Rattus norvegicus Ndufaf3 (NADH dehydrogenase [ubiquinone] 1 alpha subcomplex assembly factor 3)

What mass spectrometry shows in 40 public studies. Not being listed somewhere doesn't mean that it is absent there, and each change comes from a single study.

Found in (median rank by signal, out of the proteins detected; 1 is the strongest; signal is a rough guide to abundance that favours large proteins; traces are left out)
kidney tubules	no. 900 of 5900 (1 study)
glomerulus	no. 1300 of 6200 (1 study)
heart	no. 1200 of 4100 (10 studies, middle half 1100 to 1400)
heart ventricle	no. 930 of 2100 (1 study)
atrial cardiomyocytes	no. 1400 of 4400 (1 study)
heart left ventricle	no. 1300 of 3300 (4 studies, 1100 to 2100)
right ventricle	no. 1600 of 5300 (1 study)
left ventricle	no. 1600 of 5400 (1 study)
liver	no. 1700 of 4300 (4 studies, 1400 to 1900)
skeletal muscle	no. 1100 of 1700 (1 study)
kidney	no. 2300 of 6200 (4 studies, 1700 to 4100)
cerebellar white matter	no. 2100 of 4900 (1 study)
cultured neuronal cells	no. 2400 of 6300 (1 study)
primitive heart tube	no. 2700 of 7100 (1 study)
lateral septum	no. 2100 of 3800 (1 study)
INS-1E cells	no. 3500 of 10000 (1 study)
submandibular gland	no. 2400 of 4700 (1 study)
brain	no. 2700 of 5500 (2 studies, 1600 to 3800)
heart primordium	no. 3100 of 7200 (1 study)
cerebral cortex	no. 2400 of 3900 (1 study)
hippocampus	no. 3400 of 8000 (3 studies, 2500 to 4000)
cardiomyocytes	no. 2600 of 4700 (2 studies, 2100 to 3200)
right atrium	no. 2900 of 5700 (1 study)
frontal cortex	no. 3000 of 5800 (2 studies, 2700 to 3300)
left atrium	no. 3000 of 5600 (1 study)
cerebellum molecular layer	no. 2900 of 5100 (1 study)
spinal cord	no. 3100 of 5700 (2 studies, 2200 to 3900)
testis	no. 3400 of 5600 (1 study)
bone marrow mesenchymal stromal cells	no. 3900 of 7300 (1 study)
neurointermediate lobe of pituitary	no. 4600 of 7000 (1 study)

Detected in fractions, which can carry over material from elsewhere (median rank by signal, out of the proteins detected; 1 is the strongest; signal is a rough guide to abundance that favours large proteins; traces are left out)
INS-1E cells, nucleus	no. 2100 of 9300 (1 study)
INS-1E cells, membranes	no. 2400 of 9300 (1 study)

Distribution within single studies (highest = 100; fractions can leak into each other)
right ventricle 100, left ventricle 97, right atrium 24, left atrium 23
heart 100, skeletal muscle 60, brain 50, kidney 33, down to lung 9
kidney 100, skeletal muscle 53, testis 50, lung 17
fractions of INS-1E cells: nucleus 100, membranes 71, whole 42

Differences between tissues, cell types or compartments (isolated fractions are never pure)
nucleus vs total lysate, in Rattus norvegicus INS-1E cells: 2.3× higher (n=3)
kidney vs lung, in Rattus norvegicus: 4.1× higher (n=8, technical repeats)
tubules vs glomeruli, after ex vivo perifusion, in Rattus norvegicus: 2.3× higher (n=3)
left atrium vs left ventricle, in heart tissue of rats: 3.8× lower (n=3)
lung vs kidney, in Rattus norvegicus: 6.3× lower (n=4)
right atrium vs right ventricle, in heart tissue of rats: 3.6× lower (n=3)
leg muscle vs kidney, in Rattus norvegicus: 1.7× lower (n=4)
testis vs kidney, in Rattus norvegicus: 1.9× lower (n=4)